# GAMMACAL1 – Gamma carbonic anhydrase-like 1, mitochondrial in Arabidopsis thaliana

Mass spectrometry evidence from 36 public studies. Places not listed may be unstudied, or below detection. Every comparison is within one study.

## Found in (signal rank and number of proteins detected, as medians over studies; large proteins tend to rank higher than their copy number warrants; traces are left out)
- root [rank 750 of 5700 (6 studies, 290 to 2200)]
- leaf epidermis [rank 860 of 3700 (1 study)]
- leaf [rank 1100 of 2600 (7 studies, 670 to 2000)]
- seedling [rank 1400 of 3800 (13 studies, middle half 990 to 1700)]
- whole plant [rank 1500 of 4600 (4 studies, 1100 to 6800)]
- rosette [rank 1200 of 2700 (2 studies, 680 to 1800)]
- seedling (Arabidopsis thaliana with Actinacidiphila bryophytorum) [rank 1300 of 2400 (1 study)]
- seedling (Arabidopsis thaliana with Actinacidiphila cocklensis) [rank 1300 of 2400 (1 study)]
- leaf epidermis (Arabidopsis thaliana with Fusarium graminearum) [rank 1700 of 3600 (1 study)]
- shoot [rank 2600 of 6000 (3 studies, 600 to 3200)]
- seed [rank 3300 of 7800 (1 study)]

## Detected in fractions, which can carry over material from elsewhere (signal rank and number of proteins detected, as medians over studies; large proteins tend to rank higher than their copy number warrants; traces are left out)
- leaf, thylakoid membranes [rank 510 of 2000 (1 study)]
- shoot, thylakoids [rank 750 of 2600 (1 study)]

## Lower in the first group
- leaves of hydroponically grown Arabidopsis thaliana plants carrying dexamethasone-inducible HvCKX2 (DEX:CKX) | cold (5 °C, 7 days) at low light vs 20 °C at standard light, both with dexamethasone | 2.7×

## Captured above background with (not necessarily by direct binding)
- mitochondria from flower buds of Arabidopsis thaliana expressing the IMTACT construct | IMTACT affinity-purified vs crude mitochondrial fraction, flower buds | 2.9× (n=4)